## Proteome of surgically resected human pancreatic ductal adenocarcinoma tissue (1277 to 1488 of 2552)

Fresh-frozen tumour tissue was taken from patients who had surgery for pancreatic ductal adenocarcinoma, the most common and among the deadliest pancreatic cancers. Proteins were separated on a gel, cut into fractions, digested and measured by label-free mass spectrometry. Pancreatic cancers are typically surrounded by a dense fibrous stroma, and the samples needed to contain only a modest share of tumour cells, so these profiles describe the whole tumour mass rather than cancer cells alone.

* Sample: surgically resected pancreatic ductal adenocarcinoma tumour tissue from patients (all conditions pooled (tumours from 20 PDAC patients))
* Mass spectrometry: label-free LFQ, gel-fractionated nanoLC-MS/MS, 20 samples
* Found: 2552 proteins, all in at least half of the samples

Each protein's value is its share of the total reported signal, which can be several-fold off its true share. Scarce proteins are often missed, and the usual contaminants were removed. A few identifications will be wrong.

Inositol 1,4,5-trisphosphate-gated calcium channel ITPR3 (ITPR3/ITPR2): 38 ppm, detected in 18 of 20; Cytochrome c oxidase subunit NDUFA4 (NDUFA4): 38 ppm, detected in 17 of 20; Polyunsaturated fatty acid 5-lipoxygenase (ALOX5): 38 ppm; HLA class II histocompatibility antigen gamma chain (CD74): 38 ppm; Mannose-1-phosphate guanylyltransferase catalytic subunit beta (GMPPB): 38 ppm, detected in 19 of 20; HLA class II histocompatibility antigen, DP alpha 1 chain (HLA-DPA1): 38 ppm, detected in 17 of 20; Immunoglobulin lambda variable 1-51 (IGLV1-51): 38 ppm, detected in 15 of 20; Antigen peptide transporter 1 (TAP1): 38 ppm, detected in 18 of 20; Glutamine synthetase (GLUL): 38 ppm, detected in 19 of 20.
NHP2-like protein 1 (SNU13): 38 ppm, detected in 17 of 20; Glutaredoxin-1 (GLRX): 38 ppm, detected in 15 of 20; Serum paraoxonase/arylesterase 1 (PON1): 38 ppm, detected in 17 of 20; Constitutive coactivator of PPAR-gamma-like protein 1 (FAM120A/FAM120A2P): 38 ppm, detected in 19 of 20; Electrogenic aspartate/glutamate antiporter SLC25A13, mitochondrial (SLC25A13): 38 ppm; 26S proteasome non-ATPase regulatory subunit 8 (PSMD8): 38 ppm, detected in 19 of 20; Ubiquitin carboxyl-terminal hydrolase isozyme L3 (UCHL3): 37 ppm; NADPH oxidase 2 (CYBB/NOX1): 37 ppm; Glucosamine-6-phosphate deaminase 1 (GNPDA1): 37 ppm, detected in 19 of 20.
Vacuolar protein sorting-associated protein 33A (VPS33A): 37 ppm, detected in 17 of 20; Alpha-2-macroglobulin receptor-associated protein (LRPAP1): 37 ppm, detected in 19 of 20; Transferrin receptor protein 1 (TFRC/TFR2): 37 ppm; 26S proteasome regulatory subunit 6A (PSMC3): 37 ppm; Peptidyl-prolyl cis-trans isomerase FKBP11 (FKBP11): 37 ppm, detected in 17 of 20; Protein diaphanous homolog 1 (DIAPH1): 37 ppm; Protein RCC2 (RCC2): 37 ppm, detected in 17 of 20; NADH-cytochrome b5 reductase 1 (CYB5R1): 37 ppm, detected in 17 of 20; Serine/arginine-rich splicing factor 9 (SRSF9): 37 ppm, detected in 19 of 20.
Inter-alpha-trypsin inhibitor heavy chain H3 (ITIH3): 37 ppm, detected in 18 of 20; Splicing factor 3A subunit 1 (SF3A1): 37 ppm; Trypsin-2 (PRSS2): 37 ppm, detected in 12 of 20; Retinol-binding protein 1 (RBP1): 37 ppm, detected in 19 of 20; Tricarboxylate transport protein, mitochondrial (SLC25A1): 37 ppm, detected in 17 of 20; Latent-transforming growth factor beta-binding protein 4 (LTBP4): 37 ppm, detected in 18 of 20; Protein kinase C and casein kinase substrate in neurons protein 2 (PACSIN2): 37 ppm; Inhibitor of nuclear factor kappa-B kinase-interacting protein (IKBIP): 37 ppm, detected in 19 of 20; Protein phosphatase 3 catalytic subunit alpha (PPP3CA): 37 ppm, detected in 18 of 20.
Coagulation factor XII (F12): 37 ppm; Intercellular adhesion molecule 1 (ICAM1): 36 ppm; Cell division cycle 5-like protein (CDC5L): 36 ppm, detected in 16 of 20; Protein LYRIC (MTDH): 36 ppm; Ras GTPase-activating protein-binding protein 1 (G3BP1): 36 ppm; Ubiquitin-like modifier-activating enzyme 6 (UBA6): 36 ppm; Spondin-1 (SPON1): 36 ppm, detected in 19 of 20; NAD(P)H-hydrate epimerase (NAXE): 36 ppm, detected in 18 of 20; Splicing factor 3A subunit 3 (SF3A3): 36 ppm, detected in 19 of 20.
AP-2 complex subunit alpha-2 (AP2A2): 36 ppm; Argininosuccinate lyase (ASL): 36 ppm, detected in 18 of 20; Eosinophil peroxidase (EPX): 36 ppm, detected in 17 of 20; Cytochrome b-c1 complex subunit 6, mitochondrial (UQCRH/UQCRHL): 36 ppm; Lactadherin (MFGE8): 36 ppm, detected in 18 of 20; Galectin-9 (LGALS9/LGALS9B/LGALS9C): 36 ppm; Delta-aminolevulinic acid dehydratase (ALAD): 36 ppm, detected in 19 of 20; PDZ and LIM domain protein 2 (PDLIM2): 36 ppm, detected in 19 of 20; Dolichyl-diphosphooligosaccharide--protein glycosyltransferase subunit STT3B (STT3B): 36 ppm.
Thiol S-methyltransferase TMT1A (TMT1A): 36 ppm, detected in 17 of 20; NEDD8-conjugating enzyme Ubc12 (UBE2M): 36 ppm, detected in 19 of 20; Tubulin--tyrosine ligase-like protein 12 (TTLL12): 36 ppm, detected in 18 of 20; Clathrin interactor 1 (CLINT1): 36 ppm, detected in 18 of 20; Mitochondrial 2-oxoglutarate/malate carrier protein (SLC25A11): 36 ppm, detected in 19 of 20; Heat shock protein 75 kDa, mitochondrial (TRAP1): 35 ppm, detected in 19 of 20; Transmembrane 9 superfamily member 2 (TM9SF2): 35 ppm, detected in 19 of 20; m7GpppX diphosphatase (DCPS): 35 ppm, detected in 19 of 20; Aldehyde dehydrogenase family 16 member A1 (ALDH16A1): 35 ppm.
Large ribosomal subunit protein uL23 (RPL23A): 35 ppm, detected in 12 of 20; Eukaryotic peptide chain release factor GTP-binding subunit ERF3A (GSPT1): 35 ppm; Protein disulfide-isomerase A5 (PDIA5): 35 ppm, detected in 19 of 20; Dihydrolipoyllysine-residue acetyltransferase component of pyruvate dehydrogenase complex, mitochondrial (DLAT): 35 ppm, detected in 19 of 20; Mast cell carboxypeptidase A (CPA3): 35 ppm, detected in 16 of 20; Trifunctional purine biosynthetic protein adenosine-3 (GART): 35 ppm; Long-chain-fatty-acid--CoA ligase 1 (ACSL1): 35 ppm; Deoxyuridine 5'-triphosphate nucleotidohydrolase, mitochondrial (DUT): 35 ppm, detected in 19 of 20; Protein unc-45 homolog A (UNC45A): 35 ppm, detected in 19 of 20.
BolA-like protein 2 (BOLA2): 34 ppm, detected in 17 of 20; Procollagen galactosyltransferase 1 (COLGALT1): 34 ppm, detected in 17 of 20; Hexokinase-3 (HK3): 34 ppm; Tubulin alpha-1C chain (TUBA1C): 34 ppm, detected in 17 of 20; Tumor-associated calcium signal transducer 2 (TACSTD2): 34 ppm, detected in 15 of 20; Ribonuclease T2 (RNASET2): 34 ppm, detected in 19 of 20; Ankycorbin (RAI14/PHACTR1): 34 ppm; Guanine nucleotide-binding protein G(q) subunit alpha (GNAQ): 34 ppm, detected in 18 of 20; Stalled ribosome sensor GCN1 (GCN1): 34 ppm, detected in 19 of 20.
C-terminal-binding protein 1 (CTBP1): 34 ppm, detected in 18 of 20; Pyridoxine-5'-phosphate oxidase (PNPO): 34 ppm, detected in 19 of 20; Myeloid cell nuclear differentiation antigen (MNDA): 34 ppm, detected in 17 of 20; Pro-glucagon (GCG): 34 ppm, detected in 14 of 20; Xaa-Pro aminopeptidase 1 (XPNPEP1): 34 ppm; Cytoglobin (CYGB): 34 ppm, detected in 15 of 20; Microtubule-actin cross-linking factor 1, isoforms 1/2/3/4/5 (MACF1): 33 ppm; Apolipoprotein L2 (APOL2): 33 ppm, detected in 18 of 20; Gamma-adducin (ADD3): 33 ppm, detected in 18 of 20.
Regulator of nonsense transcripts 1 (UPF1): 33 ppm, detected in 19 of 20; Scaffold attachment factor B1 (SAFB): 33 ppm; Triokinase/FMN cyclase (TKFC): 33 ppm; Eukaryotic peptide chain release factor subunit 1 (ETF1): 33 ppm, detected in 19 of 20; Putative RNA-binding protein Luc7-like 2 (LUC7L2/FMC1): 33 ppm, detected in 19 of 20; Protein NipSnap homolog 2 (NIPSNAP2): 33 ppm, detected in 17 of 20; Small ribosomal subunit protein uS12 (RPS23): 33 ppm, detected in 16 of 20; Protein FAM162A (FAM162A): 33 ppm, detected in 16 of 20; Transmembrane 9 superfamily member 3 (TM9SF3): 33 ppm.
Antigen peptide transporter 2 (TAP2): 33 ppm, detected in 16 of 20; NADH dehydrogenase [ubiquinone] 1 beta subcomplex subunit 9 (NDUFB9): 33 ppm, detected in 18 of 20; Mitotic checkpoint protein BUB3 (BUB3): 33 ppm, detected in 19 of 20; Olfactomedin-like protein 3 (OLFML3): 33 ppm, detected in 15 of 20; Ragulator complex protein LAMTOR3 (LAMTOR3): 32 ppm, detected in 17 of 20; Signal peptidase complex catalytic subunit SEC11A (SEC11A): 32 ppm, detected in 18 of 20; eIF5-mimic protein 2 (BZW1): 32 ppm, detected in 18 of 20; Beta-galactosidase (GLB1/GLB1L): 32 ppm; Collagen alpha-1(X) chain (COL10A1): 32 ppm, detected in 11 of 20.
Syntaxin-12 (STX12): 32 ppm, detected in 19 of 20; Gamma-interferon-inducible protein 16 (IFI16/PYHIN1): 32 ppm, detected in 18 of 20; Dynamin-1-like protein (DNM1L): 32 ppm, detected in 18 of 20; NADH dehydrogenase [ubiquinone] 1 alpha subcomplex subunit 2 (NDUFA2): 32 ppm, detected in 17 of 20; Thymosin beta-4 (TMSB4X): 32 ppm, detected in 15 of 20; U1 small nuclear ribonucleoprotein 70 kDa (SNRNP70): 32 ppm, detected in 17 of 20; Inactive C-alpha-formylglycine-generating enzyme 2 (SUMF2): 32 ppm; PITH domain-containing protein 1 (PITHD1): 32 ppm, detected in 19 of 20; Galactokinase (GALK1): 32 ppm, detected in 17 of 20.
Complement component C8 beta chain (C8B): 32 ppm; Eukaryotic translation initiation factor 2 subunit 2 (EIF2S2): 32 ppm, detected in 19 of 20; Protein NOXP20 (FAM114A1): 32 ppm; Tetraspanin-8 (TSPAN8): 32 ppm, detected in 10 of 20; Arfaptin-1 (ARFIP1): 32 ppm, detected in 19 of 20; Adenylosuccinate synthetase isozyme 2 (ADSS2): 32 ppm; RUN and FYVE domain-containing protein 1 (RUFY1/RUFY3): 32 ppm, detected in 19 of 20; Splicing factor U2AF 35 kDa subunit (U2AF1/U2AF1L4): 32 ppm, detected in 16 of 20; Prolyl 4-hydroxylase subunit alpha-2 (P4HA2): 32 ppm, detected in 17 of 20.
Leucine-rich repeat flightless-interacting protein 1 (LRRFIP1): 32 ppm, detected in 19 of 20; Endoglin (ENG): 32 ppm, detected in 19 of 20; Histidine--tRNA ligase, cytoplasmic (HARS1): 32 ppm, detected in 18 of 20; Dynein light chain roadblock-type 1 (DYNLRB1/DYNLRB2): 31 ppm, detected in 17 of 20; V-type proton ATPase subunit d 1 (ATP6V0D1): 31 ppm, detected in 18 of 20; Leucine--tRNA ligase, cytoplasmic (LARS1): 31 ppm; Translocon-associated protein subunit gamma (SSR3): 31 ppm, detected in 19 of 20; Protein CDV3 homolog (CDV3): 31 ppm, detected in 17 of 20; NAD-dependent malic enzyme, mitochondrial (ME2/ME3): 31 ppm.
Heme-binding protein 2 (HEBP2): 31 ppm, detected in 16 of 20; Inositol monophosphatase 1 (IMPA1): 31 ppm, detected in 19 of 20; 26S proteasome regulatory subunit 4 (PSMC1): 31 ppm, detected in 19 of 20; TAR DNA-binding protein 43 (TARDBP): 31 ppm, detected in 16 of 20; Actin-like protein 6A (ACTL6A/ACTL6B): 31 ppm, detected in 17 of 20; NADH dehydrogenase [ubiquinone] 1 alpha subcomplex subunit 13 (NDUFA13): 31 ppm, detected in 17 of 20; Large ribosomal subunit protein eL8 (RPL7A): 31 ppm, detected in 12 of 20; Methionine adenosyltransferase 2 subunit beta (MAT2B): 31 ppm, detected in 18 of 20; Coronin-7 (CORO7/PAM16): 31 ppm.
Probable ATP-dependent RNA helicase DDX6 (DDX6): 31 ppm, detected in 18 of 20; Ras-related protein Ral-A (RALA): 30 ppm, detected in 19 of 20; 72 kDa type IV collagenase (MMP2): 30 ppm, detected in 19 of 20; Large ribosomal subunit protein eL14 (RPL14): 30 ppm, detected in 16 of 20; Cysteine--tRNA ligase, cytoplasmic (CARS1): 30 ppm; ATP-dependent RNA helicase DDX19A (DDX19A/DDX19B/DDX25): 30 ppm; Ras-related protein Rab-35 (RAB35/RAB30): 30 ppm, detected in 19 of 20; Prostacyclin synthase (PTGIS): 30 ppm, detected in 19 of 20; Rab3 GTPase-activating protein non-catalytic subunit (RAB3GAP2): 30 ppm, detected in 17 of 20.
Eukaryotic translation initiation factor 3 subunit G (EIF3G): 30 ppm, detected in 17 of 20; Secretory carrier-associated membrane protein 3 (SCAMP3): 30 ppm; NADH dehydrogenase [ubiquinone] flavoprotein 2, mitochondrial (NDUFV2): 30 ppm, detected in 19 of 20; Serine/threonine-protein kinase 24 (STK24): 30 ppm, detected in 19 of 20; Cation-dependent mannose-6-phosphate receptor (M6PR): 30 ppm, detected in 18 of 20; Ectonucleoside triphosphate diphosphohydrolase 1 (ENTPD1): 30 ppm, detected in 19 of 20; Ubiquilin-1 (UBQLN1): 30 ppm, detected in 19 of 20; Cleavage and polyadenylation specificity factor subunit 5 (NUDT21): 30 ppm, detected in 14 of 20; Caspase-1 (CASP1): 30 ppm.
Multifunctional protein CAD (CAD): 30 ppm, detected in 19 of 20; Synaptophysin-like protein 1 (SYPL1): 30 ppm, detected in 13 of 20; Large ribosomal subunit protein uL22 (RPL17): 30 ppm, detected in 15 of 20; Myosin phosphatase Rho-interacting protein (MPRIP): 29 ppm; Protein phosphatase 1 regulatory subunit 12A (PPP1R12A): 29 ppm, detected in 18 of 20; Collagen alpha-1(XI) chain (COL11A1): 29 ppm, detected in 15 of 20; Probable serine carboxypeptidase CPVL (CPVL): 29 ppm, detected in 19 of 20; Complement component C8 alpha chain (C8A): 29 ppm, detected in 18 of 20; Syntenin-1 (SDCBP): 29 ppm, detected in 18 of 20.
Trafficking protein particle complex subunit 3 (TRAPPC3): 29 ppm, detected in 19 of 20; 26S proteasome non-ATPase regulatory subunit 10 (PSMD10): 29 ppm, detected in 17 of 20; Splicing factor U2AF 65 kDa subunit (U2AF2): 29 ppm, detected in 18 of 20; Protein lin-7 homolog C (LIN7C/LIN7B): 29 ppm, detected in 19 of 20; Protein MAL2 (MAL2): 29 ppm, detected in 17 of 20; Calcium-regulated heat-stable protein 1 (CARHSP1): 29 ppm, detected in 13 of 20; Extracellular matrix protein 1 (ECM1): 29 ppm, detected in 17 of 20; Pre-mRNA-processing-splicing factor 8 (PRPF8): 29 ppm, detected in 19 of 20; Dipeptidyl peptidase 4 (DPP4): 29 ppm, detected in 15 of 20.
Glutathione S-transferase A1 (GSTA1/GSTA3/GSTA5): 29 ppm, detected in 11 of 20; Heterogeneous nuclear ribonucleoprotein U-like protein 1 (HNRNPUL1): 29 ppm, detected in 19 of 20; Far upstream element-binding protein 3 (FUBP3): 29 ppm; 3-hydroxyisobutyrate dehydrogenase, mitochondrial (HIBADH): 28 ppm, detected in 17 of 20; Poly(U)-binding-splicing factor PUF60 (PUF60): 28 ppm, detected in 18 of 20; Calcium/calmodulin-dependent protein kinase type II subunit delta (CAMK2D): 28 ppm, detected in 19 of 20; Cell surface glycoprotein MUC18 (MCAM): 28 ppm; SUMO-activating enzyme subunit 1 (SAE1): 28 ppm, detected in 18 of 20; CXXC motif containing zinc binding protein (CZIB): 28 ppm, detected in 16 of 20.
Peptidyl-prolyl cis-trans isomerase-like 1 (PPIL1): 28 ppm, detected in 18 of 20; SUMO-activating enzyme subunit 2 (UBA2): 28 ppm, detected in 18 of 20; Immunoglobulin lambda variable 3-10 (IGLV3-10): 28 ppm, detected in 13 of 20; Target of Myb1 membrane trafficking protein (TOM1): 28 ppm, detected in 19 of 20; Sodium/potassium-transporting ATPase subunit beta-3 (ATP1B3): 28 ppm, detected in 18 of 20; Core histone macro-H2A.2 (MACROH2A2): 28 ppm, detected in 16 of 20; Stromal cell-derived factor 2-like protein 1 (SDF2L1): 28 ppm, detected in 16 of 20; Phosphoacetylglucosamine mutase (PGM3): 28 ppm, detected in 17 of 20; Ras-related protein Rab-8B (RAB8B): 28 ppm, detected in 19 of 20.
Ras-related protein Rap-1A (RAP1A): 27 ppm, detected in 19 of 20; Mitochondrial import receptor subunit TOM70 (TOMM70): 27 ppm, detected in 18 of 20; Lon protease homolog, mitochondrial (LONP1): 27 ppm, detected in 19 of 20; Guanine nucleotide-binding protein G(I)/G(S)/G(O) subunit gamma-12 (GNG12): 27 ppm, detected in 16 of 20; Crk-like protein (CRKL): 27 ppm, detected in 18 of 20; Nucleobindin-2 (NUCB2): 27 ppm, detected in 19 of 20; Cystatin-C (CST3): 27 ppm, detected in 13 of 20; Dual specificity mitogen-activated protein kinase kinase 1 (MAP2K1): 27 ppm, detected in 17 of 20; Thioredoxin domain-containing protein 12 (TXNDC12): 27 ppm, detected in 19 of 20.
Olfactomedin-like protein 1 (OLFML1): 27 ppm, detected in 16 of 20; Ras-related protein Rab-25 (RAB25): 27 ppm, detected in 15 of 20; Casein kinase II subunit alpha 3 (CSNK2A3/CSNK2A1): 27 ppm, detected in 18 of 20; Nestin (NES): 27 ppm, detected in 17 of 20; Elongin-C (ELOC): 27 ppm.